Ppm1, protein-serine/threonine phosphatase, Drosophila melanogaster

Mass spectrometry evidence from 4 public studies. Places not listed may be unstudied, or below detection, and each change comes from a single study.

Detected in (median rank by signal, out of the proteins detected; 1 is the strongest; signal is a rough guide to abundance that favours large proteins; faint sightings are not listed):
testis [no. 610 of 5700 (1 study)]
whole body [no. 1600 of 4300 (2 studies, 500 to 2700)]

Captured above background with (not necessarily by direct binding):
Cmb:GFP with GFP nanobody-TurboID vs flies without Cmb:GFP — streptavidin pull-downs from testes lysates of Drosophila expressing GFP nanobody-TurboID — quantified only in Cmb:GFP (n=3)